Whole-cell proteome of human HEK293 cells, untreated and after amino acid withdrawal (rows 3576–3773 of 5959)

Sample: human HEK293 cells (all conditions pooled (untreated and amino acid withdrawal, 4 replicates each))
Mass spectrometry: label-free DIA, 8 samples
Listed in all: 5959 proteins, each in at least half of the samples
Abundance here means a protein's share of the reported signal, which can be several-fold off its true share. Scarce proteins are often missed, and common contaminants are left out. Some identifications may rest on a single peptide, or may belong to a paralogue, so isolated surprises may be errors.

| rank | symbol | description | amount (ppm) | found in |
| --- | --- | --- | --- | --- |
| 3576 | FOXO3 | Forkhead box protein O3 | 24 | 8/8 |
| 3577 | RAF1 | RAF proto-oncogene serine/threonine-protein kinase | 24 | 8/8 |
| 3578 | EPHX1 | Epoxide hydrolase 1 | 24 | 8/8 |
| 3579 | JTB | Protein JTB | 24 | 8/8 |
| 3580 | ANKZF1 | tRNA endonuclease ANKZF1 | 24 | 8/8 |
| 3581 | PICALM | Phosphatidylinositol-binding clathrin assembly protein | 24 | 8/8 |
| 3582 | MYO9B | Unconventional myosin-IXb | 24 | 8/8 |
| 3583 | ACO1 | Cytoplasmic aconitate hydratase | 24 | 8/8 |
| 3584 | QSOX2 | Sulfhydryl oxidase 2 | 24 | 8/8 |
| 3585 | ADARB1 | Double-stranded RNA-specific editase 1 | 24 | 8/8 |
| 3586 | RAB32 | Ras-related protein Rab-32 | 24 | 8/8 |
| 3587 | CEP290 | Centrosomal protein of 290 kDa | 24 | 8/8 |
| 3588 | ACADVL | Very long-chain specific acyl-CoA dehydrogenase, mitochondrial | 24 | 8/8 |
| 3589 | APOBEC3C | DNA dC->dU-editing enzyme APOBEC-3C | 24 | 8/8 |
| 3590 | TIMELESS | Protein timeless homolog | 24 | 8/8 |
| 3591 | SEC24D | Protein transport protein Sec24D | 24 | 8/8 |
| 3592 | RNF220 | E3 ubiquitin-protein ligase RNF220 | 24 | 8/8 |
| 3593 | FLOT1 | Flotillin-1 | 24 | 8/8 |
| 3594 | SETDB1 | Histone-lysine N-methyltransferase SETDB1 | 24 | 8/8 |
| 3595 | ATR | Serine/threonine-protein kinase ATR | 24 | 8/8 |
| 3596 | KDM5C | Lysine-specific demethylase 5C | 24 | 8/8 |
| 3597 | VPS53 | Vacuolar protein sorting-associated protein 53 homolog | 24 | 8/8 |
| 3598 | NOM1 | Nucleolar MIF4G domain-containing protein 1 | 24 | 8/8 |
| 3599 | CCNH | Cyclin-H | 24 | 8/8 |
| 3600 | SLC25A22 | Mitochondrial glutamate carrier 1 | 24 | 8/8 |
| 3601 | ERI3 | ERI1 exoribonuclease 3 | 24 | 8/8 |
| 3602 | CCDC59 | Thyroid transcription factor 1-associated protein 26 | 24 | 8/8 |
| 3603 | SHOC2 | Leucine-rich repeat protein SHOC-2 | 24 | 8/8 |
| 3604 | DESI1 | Desumoylating isopeptidase 1 | 24 | 8/8 |
| 3605 | PLA2G4A | Cytosolic phospholipase A2 | 24 | 8/8 |
| 3606 | PTPN13 | Tyrosine-protein phosphatase non-receptor type 13 | 24 | 8/8 |
| 3607 | MTR | Methionine synthase | 24 | 8/8 |
| 3608 | FBRS | Probable fibrosin-1 | 24 | 8/8 |
| 3609 | GGPS1 | Geranylgeranyl pyrophosphate synthase | 24 | 8/8 |
| 3610 | NOP9 | Nucleolar protein 9 | 24 | 8/8 |
| 3611 | NFRKB | Nuclear factor related to kappa-B-binding protein | 24 | 8/8 |
| 3612 | ANXA4 | Annexin A4 | 24 | 8/8 |
| 3613 | EMC9 | ER membrane protein complex subunit 9 | 24 | 8/8 |
| 3614 | PI4KA | Phosphatidylinositol 4-kinase alpha | 24 | 8/8 |
| 3615 | YEATS2 | YEATS domain-containing protein 2 | 24 | 8/8 |
| 3616 | TSEN15 | tRNA-splicing endonuclease subunit Sen15 | 24 | 8/8 |
| 3617 | DLG3 | Disks large homolog 3 | 24 | 8/8 |
| 3618 | KDM3A | Lysine-specific demethylase 3A | 24 | 8/8 |
| 3619 | TMEM256 | Transmembrane protein 256 | 24 | 8/8 |
| 3620 | MRPL57 | Large ribosomal subunit protein mL63 | 24 | 8/8 |
| 3621 | MRPL55 | Large ribosomal subunit protein mL55 | 24 | 8/8 |
| 3622 | PTPN9 | Tyrosine-protein phosphatase non-receptor type 9 | 24 | 8/8 |
| 3623 | NADK2 | NAD kinase 2, mitochondrial | 24 | 8/8 |
| 3624 | LXN | Latexin | 24 | 8/8 |
| 3625 | SSBP4 | Single-stranded DNA-binding protein 4 | 24 | 8/8 |
| 3626 | SMYD3 | Histone-lysine N-methyltransferase SMYD3 | 24 | 8/8 |
| 3627 | TDRD5 | Tudor domain-containing protein 5 | 24 | 8/8 |
| 3628 | GLRX5 | Glutaredoxin-related protein 5, mitochondrial | 24 | 8/8 |
| 3629 | GID8 | Glucose-induced degradation protein 8 homolog | 24 | 8/8 |
| 3630 | CENPE | Centromere-associated protein E | 24 | 8/8 |
| 3631 | CARS2 | Probable cysteine--tRNA ligase, mitochondrial | 24 | 8/8 |
| 3632 | CISD1 | CDGSH iron-sulfur domain-containing protein 1 | 24 | 8/8 |
| 3633 | NEK7 | Serine/threonine-protein kinase Nek7 | 23 | 8/8 |
| 3634 | SNIP1 | Smad nuclear-interacting protein 1 | 23 | 8/8 |
| 3635 | PMVK | Phosphomevalonate kinase | 23 | 8/8 |
| 3636 | DCTN6 | Dynactin subunit 6 | 23 | 8/8 |
| 3637 | JUN | Transcription factor Jun | 23 | 8/8 |
| 3638 | FNBP4 | Formin-binding protein 4 | 23 | 8/8 |
| 3639 | PRKCI | Protein kinase C iota type | 23 | 8/8 |
| 3640 | VPS50 | Syndetin | 23 | 8/8 |
| 3641 | NF1 | Neurofibromin | 23 | 8/8 |
| 3642 | URGCP | Up-regulator of cell proliferation | 23 | 8/8 |
| 3643 | AK3 | GTP:AMP phosphotransferase AK3, mitochondrial | 23 | 8/8 |
| 3644 | SEPTIN10 | Septin-10 | 23 | 8/8 |
| 3645 | KDM4A | Lysine-specific demethylase 4A | 23 | 8/8 |
| 3646 | MAN2C1 | Alpha-mannosidase 2C1 | 23 | 8/8 |
| 3647 | BABAM1 | BRISC and BRCA1-A complex member 1 | 23 | 8/8 |
| 3648 | CRBN | Protein cereblon | 23 | 8/8 |
| 3649 | BLOC1S3 | Biogenesis of lysosome-related organelles complex 1 subunit 3 | 23 | 8/8 |
| 3650 | AGO1 | Protein argonaute-1 | 23 | 8/8 |
| 3651 | PPP2R5A | Serine/threonine-protein phosphatase 2A 56 kDa regulatory subunit alpha isoform | 23 | 8/8 |
| 3652 | TRMT11 | tRNA (guanine(10)-N(2))-methyltransferase TRMT11 | 23 | 8/8 |
| 3653 | MED8 | Mediator of RNA polymerase II transcription subunit 8 | 23 | 8/8 |
| 3654 | ATP2B4 | Plasma membrane calcium-transporting ATPase 4 | 23 | 8/8 |
| 3655 | CAAP1 | Caspase activity and apoptosis inhibitor 1 | 23 | 8/8 |
| 3656 | SMYD5 | Protein-lysine N-trimethyltransferase SMYD5 | 23 | 8/8 |
| 3657 | DDX31 | ATP-dependent DNA helicase DDX31 | 23 | 8/8 |
| 3658 | DDX24 | ATP-dependent RNA helicase DDX24 | 23 | 8/8 |
| 3659 | PRKAA2 | 5'-AMP-activated protein kinase catalytic subunit alpha-2 | 23 | 8/8 |
| 3660 | THYN1 | Thymocyte nuclear protein 1 | 23 | 8/8 |
| 3661 | EPS8 | Epidermal growth factor receptor kinase substrate 8 | 23 | 8/8 |
| 3662 | PHF14 | PHD finger protein 14 | 23 | 8/8 |
| 3663 | KTI12 | Protein KTI12 homolog | 23 | 8/8 |
| 3664 | RAP2C | Ras-related protein Rap-2c | 23 | 8/8 |
| 3665 | ASF1B | Histone chaperone ASF1B | 23 | 8/8 |
| 3666 | ASRGL1 | Isoaspartyl peptidase/L-asparaginase | 23 | 8/8 |
| 3667 | FNBP1L | Formin-binding protein 1-like | 23 | 8/8 |
| 3668 | RFC1 | Replication factor C subunit 1 | 23 | 8/8 |
| 3669 | CTSL | Procathepsin L | 23 | 8/8 |
| 3670 | P4HA2 | Prolyl 4-hydroxylase subunit alpha-2 | 23 | 8/8 |
| 3671 | ACTR8 | Actin-related protein 8 | 23 | 8/8 |
| 3672 | ECE1 | Endothelin-converting enzyme 1 | 23 | 8/8 |
| 3673 | TPD52L1 | Tumor protein D53 | 23 | 8/8 |
| 3674 | RPS6KB2 | Ribosomal protein S6 kinase beta-2 | 23 | 8/8 |
| 3675 | CTDP1 | RNA polymerase II subunit A C-terminal domain phosphatase | 23 | 8/8 |
| 3676 | FHOD1 | FH1/FH2 domain-containing protein 1 | 23 | 8/8 |
| 3677 | AURKA | Aurora kinase A | 23 | 8/8 |
| 3678 | COX17 | Cytochrome c oxidase copper chaperone | 23 | 8/8 |
| 3679 | EMC7 | Endoplasmic reticulum membrane protein complex subunit 7 | 23 | 8/8 |
| 3680 | ATAD3B | ATPase family AAA domain-containing protein 3B | 23 | 8/8 |
| 3681 | SNX7 | Sorting nexin-7 | 23 | 8/8 |
| 3682 | FAM117B | Protein FAM117B | 23 | 8/8 |
| 3683 | EFL1 | Elongation factor-like GTPase 1 | 23 | 8/8 |
| 3684 | EXOC6B | Exocyst complex component 6B | 23 | 8/8 |
| 3685 | UQCC2 | Ubiquinol-cytochrome c reductase complex assembly factor 2 | 23 | 8/8 |
| 3686 | PHRF1 | PHD and RING finger domain-containing protein 1 | 23 | 8/8 |
| 3687 | MGAT2 | Alpha-1,6-mannosyl-glycoprotein 2-beta-N-acetylglucosaminyltransferase | 23 | 8/8 |
| 3688 | CD151 | CD151 antigen | 23 | 8/8 |
| 3689 | WASHC5 | WASH complex subunit 5 | 23 | 8/8 |
| 3690 | TBCEL | Tubulin-specific chaperone cofactor E-like protein | 23 | 8/8 |
| 3691 | DNAJC5 | DnaJ homolog subfamily C member 5 | 23 | 8/8 |
| 3692 | EFNB2 | Ephrin-B2 | 23 | 8/8 |
| 3693 | TAF10 | Transcription initiation factor TFIID subunit 10 | 23 | 8/8 |
| 3694 | TTI2 | TELO2-interacting protein 2 | 23 | 8/8 |
| 3695 | TTC33 | Tetratricopeptide repeat protein 33 | 23 | 8/8 |
| 3696 | CERT1 | Ceramide transfer protein | 23 | 8/8 |
| 3697 | MIS12 | Protein MIS12 homolog | 23 | 8/8 |
| 3698 | MEN1 | Menin | 23 | 8/8 |
| 3699 | ANKRD52 | Serine/threonine-protein phosphatase 6 regulatory ankyrin repeat subunit C | 23 | 8/8 |
| 3700 | HDHD5 | Haloacid dehalogenase-like hydrolase domain-containing 5 | 23 | 8/8 |
| 3701 | CA8 | Carbonic anhydrase-related protein | 23 | 8/8 |
| 3702 | GBA1 | Lysosomal acid glucosylceramidase | 23 | 7/8 |
| 3703 | TOR1A | Torsin-1A | 23 | 8/8 |
| 3704 | UXT | Protein UXT | 22 | 8/8 |
| 3705 | C12orf57 | Protein C10 | 22 | 8/8 |
| 3706 | EXD2 | Exonuclease 3'-5' domain-containing protein 2 | 22 | 8/8 |
| 3707 | NOL8 | Nucleolar protein 8 | 22 | 8/8 |
| 3708 | RINT1 | RAD50-interacting protein 1 | 22 | 8/8 |
| 3709 | TAB2 | TGF-beta-activated kinase 1 and MAP3K7-binding protein 2 | 22 | 8/8 |
| 3710 | ZCCHC17 | Zinc finger CCHC domain-containing protein 17 | 22 | 8/8 |
| 3711 | TMF1 | TATA element modulatory factor | 22 | 8/8 |
| 3712 | BOLA3 | BolA-like protein 3 | 22 | 8/8 |
| 3713 | POLR2I | DNA-directed RNA polymerase II subunit RPB9 | 22 | 8/8 |
| 3714 | PEX5 | Peroxisomal targeting signal 1 receptor | 22 | 8/8 |
| 3715 | RNF14 | E3 ubiquitin-protein ligase RNF14 | 22 | 8/8 |
| 3716 | MPG | DNA-3-methyladenine glycosylase | 22 | 8/8 |
| 3717 | PAXIP1 | PAX-interacting protein 1 | 22 | 8/8 |
| 3718 | MAP4K4 | Mitogen-activated protein kinase kinase kinase kinase 4 | 22 | 8/8 |
| 3719 | B3GLCT | Beta-1,3-glucosyltransferase | 22 | 8/8 |
| 3720 | GOLM1 | Golgi membrane protein 1 | 22 | 8/8 |
| 3721 | CCDC137 | Coiled-coil domain-containing protein 137 | 22 | 8/8 |
| 3722 | METTL13 | eEF1A lysine and N-terminal methyltransferase | 22 | 8/8 |
| 3723 | MED24 | Mediator of RNA polymerase II transcription subunit 24 | 22 | 8/8 |
| 3724 | UBXN6 | UBX domain-containing protein 6 | 22 | 8/8 |
| 3725 | VASP | Vasodilator-stimulated phosphoprotein | 22 | 8/8 |
| 3726 | CNOT11 | CCR4-NOT transcription complex subunit 11 | 22 | 8/8 |
| 3727 | FYTTD1 | UAP56-interacting factor | 22 | 8/8 |
| 3728 | MED16 | Mediator of RNA polymerase II transcription subunit 16 | 22 | 8/8 |
| 3729 | SMPD4 | Sphingomyelin phosphodiesterase 4 | 22 | 8/8 |
| 3730 | ERCC5 | DNA excision repair protein ERCC-5 | 22 | 8/8 |
| 3731 | FAHD1 | Oxaloacetate tautomerase FAHD1, mitochondrial | 22 | 8/8 |
| 3732 | RIPK1 | Receptor-interacting serine/threonine-protein kinase 1 | 22 | 8/8 |
| 3733 | ERCC3 | General transcription and DNA repair factor IIH helicase/translocase subunit XPB | 22 | 8/8 |
| 3734 | RPS4Y1 | Small ribosomal subunit protein eS4, Y isoform 1 | 22 | 4/8 |
| 3735 | ADD2 | Beta-adducin | 22 | 8/8 |
| 3736 | ARAP1 | Arf-GAP with Rho-GAP domain, ANK repeat and PH domain-containing protein 1 | 22 | 8/8 |
| 3737 | AACS | Acetoacetyl-CoA synthetase | 22 | 8/8 |
| 3738 | MED29 | Mediator of RNA polymerase II transcription subunit 29 | 22 | 8/8 |
| 3739 | SRFBP1 | Serum response factor-binding protein 1 | 22 | 8/8 |
| 3740 | PHKA1 | Phosphorylase b kinase regulatory subunit alpha, skeletal muscle isoform | 22 | 8/8 |
| 3741 | NR2C2AP | Nuclear receptor 2C2-associated protein | 22 | 8/8 |
| 3742 | DDAH2 | Putative hydrolase DDAH2 | 22 | 8/8 |
| 3743 | PFKFB3 | 6-phosphofructo-2-kinase/fructose-2,6-bisphosphatase 3 | 22 | 8/8 |
| 3744 | CLPTM1 | Putative lipid scramblase CLPTM1 | 22 | 8/8 |
| 3745 | PIK3C2A | Phosphatidylinositol 4-phosphate 3-kinase C2 domain-containing subunit alpha | 22 | 8/8 |
| 3746 | EP300 | Histone acetyltransferase p300 | 22 | 8/8 |
| 3747 | NUB1 | NEDD8 ultimate buster 1 | 22 | 8/8 |
| 3748 | INTS12 | Integrator complex subunit 12 | 22 | 8/8 |
| 3749 | OTUD5 | OTU domain-containing protein 5 | 22 | 8/8 |
| 3750 | ZNF318 | Zinc finger protein 318 | 22 | 8/8 |
| 3751 | FBXL18 | F-box/LRR-repeat protein 18 | 22 | 8/8 |
| 3752 | WDR44 | WD repeat-containing protein 44 | 22 | 8/8 |
| 3753 | ESS2 | Splicing factor ESS-2 homolog | 22 | 8/8 |
| 3754 | SFT2D3 | Vesicle transport protein SFT2C | 21 | 8/8 |
| 3755 | FIGNL1 | Fidgetin-like protein 1 | 21 | 8/8 |
| 3756 | FNDC3A | Fibronectin type-III domain-containing protein 3A | 21 | 8/8 |
| 3757 | PPP4R1 | Serine/threonine-protein phosphatase 4 regulatory subunit 1 | 21 | 8/8 |
| 3758 | VPS52 | Vacuolar protein sorting-associated protein 52 homolog | 21 | 8/8 |
| 3759 | MRPL10 | Large ribosomal subunit protein uL10m | 21 | 8/8 |
| 3760 | CD320 | CD320 antigen | 21 | 8/8 |
| 3761 | MCM10 | Protein MCM10 homolog | 21 | 8/8 |
| 3762 | OFD1 | Centriole and centriolar satellite protein OFD1 | 21 | 8/8 |
| 3763 | RPP38 | Ribonuclease P protein subunit p38 | 21 | 8/8 |
| 3764 | CRIP2 | Cysteine-rich protein 2 | 21 | 8/8 |
| 3765 | GEMIN8 | Gem-associated protein 8 | 21 | 8/8 |
| 3766 | PON2 | Serum paraoxonase/arylesterase 2 | 21 | 8/8 |
| 3767 | HTT | Huntingtin | 21 | 8/8 |
| 3768 | ZGPAT | Zinc finger CCCH-type with G patch domain-containing protein | 21 | 8/8 |
| 3769 | CDC26 | Anaphase-promoting complex subunit CDC26 | 21 | 8/8 |
| 3770 | FADD | FAS-associated death domain protein | 21 | 8/8 |
| 3771 | FLNC | Filamin-C | 21 | 8/8 |
| 3772 | C11orf54 | Ester hydrolase C11orf54 | 21 | 8/8 |
| 3773 | ATE1 | Arginyl-tRNA--protein transferase 1 | 21 | 8/8 |